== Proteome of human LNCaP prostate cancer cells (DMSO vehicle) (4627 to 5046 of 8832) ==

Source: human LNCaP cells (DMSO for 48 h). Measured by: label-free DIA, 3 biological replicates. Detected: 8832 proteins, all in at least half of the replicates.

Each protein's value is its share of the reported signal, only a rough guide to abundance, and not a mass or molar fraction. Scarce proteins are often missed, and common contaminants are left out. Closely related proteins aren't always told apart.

- SMARCE1 [Q969G3] | 20 ppm
- NHERF2 [Q15599] | 20 ppm
- LATS1 [O95835] | 20 ppm
- CDC20 [Q12834] | 20 ppm
- LAMTOR4 [Q0VGL1] | 20 ppm
- TMEM161B [Q8NDZ6] | 20 ppm
- MAP4K2 [Q12851] | 20 ppm
- NMT2 [O60551] | 20 ppm
- POMGNT1 [Q8WZA1] | 20 ppm
- ARL6IP4 [Q66PJ3] | 20 ppm
- SEC14L2 [O76054] | 20 ppm
- MTERF4 [Q7Z6M4] | 20 ppm
- ABHD2 [P08910] | 20 ppm
- ATP11A [P98196] | 20 ppm
- FAM117B [Q6P1L5] | 20 ppm
- PPM1H [Q9ULR3] | 20 ppm
- AMZ2 [Q86W34] | 20 ppm
- ASDURF [L0R819] | 20 ppm
- FOXK2 [Q01167] | 20 ppm
- FAM210B [Q96KR6] | 20 ppm
- NSL1 [Q96IY1] | 20 ppm
- NFYB [P25208] | 20 ppm
- PPP3CB [P16298] | 20 ppm
- ATP11C [Q8NB49] | 20 ppm
- DENND10P1 [Q6NSW5] | 20 ppm
- POLR3B [Q9NW08] | 20 ppm
- FSCN1 [Q16658] | 20 ppm
- TCP11L1 [Q9NUJ3] | 20 ppm
- EXPH5 [Q8NEV8] | 20 ppm
- LYSMD1 [Q96S90] | 20 ppm
- CARNMT1 [Q8N4J0] | 20 ppm
- FMR1 [Q06787] | 20 ppm
- IL1RAP [Q9NPH3] | 20 ppm
- PIEZO1 [Q92508] | 20 ppm
- ALG12 [Q9BV10] | 20 ppm
- DCAF11 [Q8TEB1] | 20 ppm
- SNTA1 [Q13424] | 20 ppm
- BCL9L [Q86UU0] | 20 ppm
- TP53BP2 [Q13625] | 20 ppm
- PLEKHG3 [A1L390] | 20 ppm
- FBRS [Q9HAH7] | 20 ppm
- RAPGEF6 [Q8TEU7] | 20 ppm
- SCAPER [Q9BY12] | 20 ppm
- HMG20A [Q9NP66] | 20 ppm
- SERINC3 [Q13530] | 20 ppm
- MTMR10 [Q9NXD2] | 20 ppm
- REEP6 [Q96HR9] | 20 ppm
- GLDC [P23378] | 20 ppm
- PHAF1 [Q9BSU1] | 20 ppm
- ATG9A [Q7Z3C6] | 20 ppm
- FAM177A1 [Q8N128] | 20 ppm
- ZNF791 [Q3KP31] | 19 ppm
- RDH10 [Q8IZV5] | 19 ppm
- CDC42BPG [Q6DT37] | 19 ppm
- MEN1 [O00255] | 19 ppm
- DAP [P51397] | 19 ppm
- BBS9 [Q3SYG4] | 19 ppm
- PARVA [Q9NVD7] | 19 ppm
- TTI1 [O43156] | 19 ppm
- SHANK2 [Q9UPX8] | 19 ppm
- MTMR9 [Q96QG7] | 19 ppm
- ARIH2 [O95376] | 19 ppm
- DPYSL3 [Q14195] | 19 ppm
- TSC22D1 [Q15714] | 19 ppm
- PVR [P15151] | 19 ppm
- SEC62 [Q99442] | 19 ppm
- ADAM17 [P78536] | 19 ppm
- TAPT1 [Q6NXT6] | 19 ppm
- EAPP [Q56P03] | 19 ppm
- ARB2A [Q8WUF8] | 19 ppm
- MRPS21 [P82921] | 19 ppm
- RIC1 [Q4ADV7] | 19 ppm
- CWC27 [Q6UX04] | 19 ppm
- CTU1 [Q7Z7A3] | 19 ppm
- MROH1 [Q8NDA8] | 19 ppm
- SELENOM [Q8WWX9] | 19 ppm
- ANK2 [Q01484] | 19 ppm
- MARF1 [Q9Y4F3] | 19 ppm
- L3MBTL3 [Q96JM7] | 19 ppm
- PPP4R3B [Q5MIZ7] | 19 ppm
- FBXO28 [Q9NVF7] | 19 ppm
- TACC3 [Q9Y6A5] | 19 ppm
- ITM2C [Q9NQX7] | 19 ppm
- TAX1BP3 [O14907] | 19 ppm
- NAF1 [Q96HR8] | 19 ppm
- RAB20 [Q9NX57] | 19 ppm
- SELENOH [Q8IZQ5] | 19 ppm
- NFKB2 [Q00653] | 19 ppm
- MED4 [Q9NPJ6] | 19 ppm
- KIF3A [Q9Y496] | 19 ppm
- ABT1 [Q9ULW3] | 19 ppm
- NARF [Q9UHQ1] | 19 ppm
- SLC25A25 [Q6KCM7] | 19 ppm
- SIRT6 [Q8N6T7] | 19 ppm
- RGL2 [O15211] | 19 ppm
- CTNNBIP1 [Q9NSA3] | 19 ppm
- TRIM65 [Q6PJ69] | 19 ppm
- MAN1B1 [Q9UKM7] | 19 ppm
- LPIN1 [Q14693] | 19 ppm
- PATZ1 [Q9HBE1] | 19 ppm
- SLC25A51 [Q9H1U9] | 19 ppm
- ZNHIT3 [Q15649] | 19 ppm
- RBIS [Q8N0T1] | 19 ppm
- TNRC6A [Q8NDV7] | 19 ppm
- ELP5 [Q8TE02] | 19 ppm
- NF2 [P35240] | 19 ppm
- KIAA1671 [Q9BY89] | 19 ppm
- FCHO2 [Q0JRZ9] | 19 ppm
- SLC30A6 [Q6NXT4] | 19 ppm
- CDC25C [P30307] | 19 ppm
- DIAPH2 [O60879] | 19 ppm
- ENO2 [P09104] | 19 ppm
- PTAR1 [Q7Z6K3] | 19 ppm
- MKLN1 [Q9UL63] | 19 ppm
- IL1RN [P18510] | 19 ppm
- SASH1 [O94885] | 19 ppm
- STEAP3 [Q658P3] | 19 ppm
- CIT [O14578] | 19 ppm
- TBC1D30 [Q9Y2I9] | 19 ppm
- BRCA1 [P38398] | 19 ppm
- STRN4 [Q9NRL3] | 19 ppm
- URGCP [Q8TCY9] | 19 ppm
- CDYL [Q9Y232] | 19 ppm
- DMXL2 [Q8TDJ6] | 19 ppm
- FBXO21 [O94952] | 19 ppm
- TCIRG1 [Q13488] | 19 ppm
- FBXL17 [Q9UF56] | 19 ppm
- TMEM41B [Q5BJD5] | 19 ppm
- COBL [O75128] | 19 ppm
- MIB1 [Q86YT6] | 19 ppm
- SULT2B1 [O00204] | 19 ppm
- SLC38A1 [Q9H2H9] | 19 ppm
- ADGRL1 [O94910] | 19 ppm
- MED22 [Q15528] | 19 ppm
- ZNF91 [Q05481] | 19 ppm
- UBIAD1 [Q9Y5Z9] | 19 ppm
- LYRM4 [Q9HD34] | 19 ppm
- CYP4F11 [Q9HBI6] | 19 ppm
- FBXO30 [Q8TB52] | 19 ppm
- PLXNA1 [Q9UIW2] | 19 ppm
- SNX29 [Q8TEQ0] | 19 ppm
- ZMYM2 [Q9UBW7] | 19 ppm
- INTS12 [Q96CB8] | 19 ppm
- CXorf38 [Q8TB03] | 19 ppm
- EML3 [Q32P44] | 19 ppm
- FBXL6 [Q8N531] | 19 ppm
- SPATA33 [Q96N06] | 19 ppm
- SH3D19 [Q5HYK7] | 19 ppm
- TENT4B [Q8NDF8] | 19 ppm
- GPAT4 [Q86UL3] | 19 ppm
- EMSY [Q7Z589] | 19 ppm
- PACS2 [Q86VP3] | 18 ppm
- GPN3 [Q9UHW5] | 18 ppm
- STXBP5L [Q9Y2K9] | 18 ppm
- MKRN2 [Q9H000] | 18 ppm
- CTSF [Q9UBX1] | 18 ppm
- MPP2 [Q14168] | 18 ppm
- SSBP4 [Q9BWG4] | 18 ppm
- ICA1 [Q05084] | 18 ppm
- EFS [O43281] | 18 ppm
- WDR24 [Q96S15] | 18 ppm
- DYRK1A [Q13627] | 18 ppm
- ZBTB7A [O95365] | 18 ppm
- TMPRSS2 [O15393] | 18 ppm
- TMEM230 [Q96A57] | 18 ppm
- ATM [Q13315] | 18 ppm
- LAMTOR5 [O43504] | 18 ppm
- RAD1 [O60671] | 18 ppm
- IVNS1ABP [Q9Y6Y0] | 18 ppm
- TAF10 [Q12962] | 18 ppm
- RMND5A [Q9H871] | 18 ppm
- LIN54 [Q6MZP7] | 18 ppm
- EXOC5 [O00471] | 18 ppm
- HERC2 [O95714] | 18 ppm
- SOAT1 [P35610] | 18 ppm
- CACTIN [Q8WUQ7] | 18 ppm
- NUDT15 [Q9NV35] | 18 ppm
- ALG9 [Q9H6U8] | 18 ppm
- NSMCE3 [Q96MG7] | 18 ppm
- SDHAF4 [Q5VUM1] | 18 ppm
- POLE4 [Q9NR33] | 18 ppm
- CPEB4 [Q17RY0] | 18 ppm
- MCTP2 [Q6DN12] | 18 ppm
- SETD1A [O15047] | 18 ppm
- TTF2 [Q9UNY4] | 18 ppm
- BECN1 [Q14457] | 18 ppm
- RSBN1L [Q6PCB5] | 18 ppm
- SLC4A4 [Q9Y6R1] | 18 ppm
- WDR37 [Q9Y2I8] | 18 ppm
- MEA1 [Q16626] | 18 ppm
- SMPD2 [O60906] | 18 ppm
- WIPF2 [Q8TF74] | 18 ppm
- TYW1 [Q9NV66] | 18 ppm
- PEX1 [O43933] | 18 ppm
- TAOK2 [Q9UL54] | 18 ppm
- IRF2BP2 [Q7Z5L9] | 18 ppm
- HCFC2 [Q9Y5Z7] | 18 ppm
- TSEN54 [Q7Z6J9] | 18 ppm
- GIT2 [Q14161] | 18 ppm
- GDAP1 [Q8TB36] | 18 ppm
- COA5 [Q86WW8] | 18 ppm
- LDB1 [Q86U70] | 18 ppm
- AGPAT2 [O15120] | 18 ppm
- VHL [P40337] | 18 ppm
- CCZ1B/CCZ1 [P86790] | 18 ppm
- ZCCHC3 [Q9NUD5] | 18 ppm
- CRTC1 [Q6UUV9] | 18 ppm
- AFTPH [Q6ULP2] | 18 ppm
- MARCKS [P29966] | 18 ppm
- PISD [Q9UG56] | 18 ppm
- GTF2A2 [P52657] | 18 ppm
- HAUS5 [O94927] | 18 ppm
- LIAS [O43766] | 18 ppm
- CDS2 [O95674] | 18 ppm
- PET117 [Q6UWS5] | 18 ppm
- CDK19 [Q9BWU1] | 18 ppm
- FARP2 [O94887] | 18 ppm
- CPQ [Q9Y646] | 18 ppm
- SUOX [P51687] | 18 ppm
- TEFM [Q96QE5] | 18 ppm
- RIMS1 [Q86UR5] | 18 ppm
- DAXX [Q9UER7] | 18 ppm
- DGKQ [P52824] | 18 ppm
- ADAT3 [Q96EY9] | 18 ppm
- USP13 [Q92995] | 18 ppm
- PHC3 [Q8NDX5] | 18 ppm
- MCRIP1 [C9JLW8] | 18 ppm
- DERL2 [Q9GZP9] | 18 ppm
- GDPGP1 [Q6ZNW5] | 18 ppm
- CIAO3 [Q9H6Q4] | 18 ppm
- CPS1 [P31327] | 18 ppm
- ADAMTS1 [Q9UHI8] | 18 ppm
- CADM4 [Q8NFZ8] | 18 ppm
- BBS2 [Q9BXC9] | 18 ppm
- KMT2A [Q03164] | 18 ppm
- HECTD4 [Q9Y4D8] | 18 ppm
- PCLAF [Q15004] | 18 ppm
- MOCS3 [O95396] | 18 ppm
- AKR1C2 [P52895] | 18 ppm
- RBMS2 [Q15434] | 18 ppm
- DNMT3A [Q9Y6K1] | 18 ppm
- CNOT11 [Q9UKZ1] | 18 ppm
- EFNB2 [P52799] | 18 ppm
- KDM6A [O15550] | 18 ppm
- SAP30 [O75446] | 18 ppm
- HYCC1 [Q9BYI3] | 18 ppm
- ARHGAP10 [A1A4S6] | 18 ppm
- WDFY3 [Q8IZQ1] | 18 ppm
- ANLN [Q9NQW6] | 18 ppm
- NEIL3 [Q8TAT5] | 18 ppm
- MGAT2 [Q10469] | 18 ppm
- ZNFX1 [Q9P2E3] | 18 ppm
- TP53I11 [O14683] | 18 ppm
- PABPC5 [Q96DU9] | 18 ppm
- PLEKHA3 [Q9HB20] | 18 ppm
- B3GALT6 [Q96L58] | 18 ppm
- KDM4B [O94953] | 18 ppm
- NGLY1 [Q96IV0] | 18 ppm
- C7orf25 [Q9BPX7] | 18 ppm
- MRPL57 [Q9BQC6] | 18 ppm
- BBX [Q8WY36] | 18 ppm
- RSF1 [Q96T23] | 18 ppm
- OCLN [Q16625] | 18 ppm
- CCNB2 [O95067] | 18 ppm
- CUL9 [Q8IWT3] | 18 ppm
- NFX1 [Q12986] | 18 ppm
- NCOR1 [O75376] | 18 ppm
- MZT1 [Q08AG7] | 18 ppm
- RXRB [P28702] | 18 ppm
- THG1L [Q9NWX6] | 18 ppm
- RREB1 [Q92766] | 18 ppm
- VPS18 [Q9P253] | 18 ppm
- FAM89B [Q8N5H3] | 18 ppm
- GPR89A/GPR89B [B7ZAQ6] | 18 ppm
- UBE2G2 [P60604] | 18 ppm
- TMEM123 [Q8N131] | 18 ppm
- PGM2L1 [Q6PCE3] | 17 ppm
- MMACHC [Q9Y4U1] | 17 ppm
- IQGAP3 [Q86VI3] | 17 ppm
- BUB1B [O60566] | 17 ppm
- TIMM10 [P62072] | 17 ppm
- CEP131 [Q9UPN4] | 17 ppm
- COG6 [Q9Y2V7] | 17 ppm
- VASN [Q6EMK4] | 17 ppm
- CCND1 [P24385] | 17 ppm
- NOTCH2 [Q04721] | 17 ppm
- HSD11B2 [P80365] | 17 ppm
- OTUD7B [Q6GQQ9] | 17 ppm
- SAMD4B [Q5PRF9] | 17 ppm
- ATP13A3 [Q9H7F0] | 17 ppm
- RUFY3 [Q7L099] | 17 ppm
- NCEH1 [Q6PIU2] | 17 ppm
- NSD3 [Q9BZ95] | 17 ppm
- SDR39U1 [Q9NRG7] | 17 ppm
- EYA3 [Q99504] | 17 ppm
- ZMYND11 [Q15326] | 17 ppm
- TAF5 [Q15542] | 17 ppm
- PLEKHF1 [Q96S99] | 17 ppm
- RPTOR [Q8N122] | 17 ppm
- EEF1AKMT1 [Q8WVE0] | 17 ppm
- REPS2 [Q8NFH8] | 17 ppm
- SLC35B1 [P78383] | 17 ppm
- RABGEF1 [Q9UJ41] | 17 ppm
- MTNAP1 [Q9BSJ5] | 17 ppm
- CCDC186 [Q7Z3E2] | 17 ppm
- IFT80 [Q9P2H3] | 17 ppm
- IBTK [Q9P2D0] | 17 ppm
- SFXN5 [Q8TD22] | 17 ppm
- MTMR2 [Q13614] | 17 ppm
- CYP4V2 [Q6ZWL3] | 17 ppm
- THOC7 [Q6I9Y2] | 17 ppm
- SMG7 [Q92540] | 17 ppm
- CENPC [Q03188] | 17 ppm
- UTP23 [Q9BRU9] | 17 ppm
- SHOC2 [Q9UQ13] | 17 ppm
- UTP11 [Q9Y3A2] | 17 ppm
- TRAPPC10 [P48553] | 17 ppm
- CWC22 [Q9HCG8] | 17 ppm
- DHX35 [Q9H5Z1] | 17 ppm
- CEP55 [Q53EZ4] | 17 ppm
- CCNY [Q8ND76] | 17 ppm
- EOLA1/EOLA2 [Q8TE69] | 17 ppm
- PLK1 [P53350] | 17 ppm
- CTDP1 [Q9Y5B0] | 17 ppm
- CEP44 [Q9C0F1] | 17 ppm
- TRIT1 [Q9H3H1] | 17 ppm
- PPIP5K1 [Q6PFW1] | 17 ppm
- TRMT2B [Q96GJ1] | 17 ppm
- TTC9C [Q8N5M4] | 17 ppm
- CFAP36 [Q96G28] | 17 ppm
- FBXO9 [Q9UK97] | 17 ppm
- PTPN9 [P43378] | 17 ppm
- TRIOBP [Q9H2D6] | 17 ppm
- TMEM186 [Q96B77] | 17 ppm
- TAP1 [Q03518] | 17 ppm
- TYW5 [A2RUC4] | 17 ppm
- TWF2 [Q6IBS0] | 17 ppm
- RAI1 [Q7Z5J4] | 17 ppm
- TRAPPC6A [O75865] | 17 ppm
- SPTLC2 [O15270] | 17 ppm
- RPAP2 [Q8IXW5] | 17 ppm
- PRR14 [Q9BWN1] | 17 ppm
- ZNF460 [Q14592] | 17 ppm
- MON1B [Q7L1V2] | 17 ppm
- CDKN3 [Q16667] | 17 ppm
- SPAG7 [O75391] | 17 ppm
- ARHGAP19 [Q14CB8] | 17 ppm
- GEMIN6 [Q8WXD5] | 17 ppm
- MECP2 [P51608] | 17 ppm
- SEMA4B [Q9NPR2] | 17 ppm
- SMC5 [Q8IY18] | 17 ppm
- TMEM160 [Q9NX00] | 17 ppm
- SMG8 [Q8ND04] | 17 ppm
- CNNM4 [Q6P4Q7] | 17 ppm
- ARID4B [Q4LE39] | 17 ppm
- BSDC1 [Q9NW68] | 17 ppm
- DHX32 [Q7L7V1] | 17 ppm
- KDM2B [Q8NHM5] | 17 ppm
- GTPBP6 [O43824] | 17 ppm
- SFN [P31947] | 17 ppm
- BUD23 [O43709] | 17 ppm
- UPRT [Q96BW1] | 17 ppm
- DVL2 [O14641] | 17 ppm
- TRAPPC2L [Q9UL33] | 17 ppm
- STMN2 [Q93045] | 17 ppm
- FAM234B [A2RU67] | 17 ppm
- ZMYM4 [Q5VZL5] | 17 ppm
- APLP2 [Q06481] | 17 ppm
- NBEAL1 [Q6ZS30] | 17 ppm
- MYO9B [Q13459] | 17 ppm
- PIK3R4 [Q99570] | 17 ppm
- GGA2 [Q9UJY4] | 17 ppm
- UFSP1 [Q6NVU6] | 17 ppm
- NXT1 [Q9UKK6] | 17 ppm
- UQCC5 [Q8WVI0] | 17 ppm
- PHF3 [Q92576] | 17 ppm
- BEND3 [Q5T5X7] | 17 ppm
- CDC34 [P49427] | 17 ppm
- CFAP298 [P57076] | 17 ppm
- USP43 [Q70EL4] | 17 ppm
- BCL2L11 [O43521] | 17 ppm
- VAMP3 [Q15836] | 17 ppm
- NFIA [Q12857] | 17 ppm
- PLEKHA6 [Q9Y2H5] | 17 ppm
- PLEKHH3 [Q7Z736] | 17 ppm
- TFAP2A [P05549] | 17 ppm
- POLR2F [P61218] | 17 ppm
- FBXW9 [Q5XUX1] | 17 ppm
- USP54 [Q70EL1] | 17 ppm
- TMEM237 [Q96Q45] | 17 ppm
- DPY19L1 [Q2PZI1] | 17 ppm
- TSEN2 [Q8NCE0] | 17 ppm
- TRABD [Q9H4I3] | 17 ppm
- NAALADL2 [Q58DX5] | 17 ppm
- KCTD15 [Q96SI1] | 16 ppm
- H1-6 [P22492] | 16 ppm
- KDM5B [Q9UGL1] | 16 ppm
- MPRIP [Q6WCQ1] | 16 ppm
- RPE [Q96AT9] | 16 ppm
- WSB2 [Q9NYS7] | 16 ppm
- RRAS2 [P62070] | 16 ppm
- BBLN [Q9BUW7] | 16 ppm
- ATG101 [Q9BSB4] | 16 ppm
- EHF [Q9NZC4] | 16 ppm
- CYFIP2 [Q96F07] | 16 ppm
- BORCS8 [Q96FH0] | 16 ppm
- PUDP [Q08623] | 16 ppm
- PRKCH [P24723] | 16 ppm
- MICAL2 [O94851] | 16 ppm
- WDR76 [Q9H967] | 16 ppm
- MFF [Q9GZY8] | 16 ppm
- B4GALT3 [O60512] | 16 ppm
- POLG2 [Q9UHN1] | 16 ppm
- RAB30 [Q15771] | 16 ppm
- TLCD1 [Q96CP7] | 16 ppm
- GOLM2 [Q6P4E1] | 16 ppm
- CCNA2 [P20248] | 16 ppm
- KCTD3 [Q9Y597] | 16 ppm
- NUDT14 [O95848] | 16 ppm
- PRR36 [Q9H6K5] | 16 ppm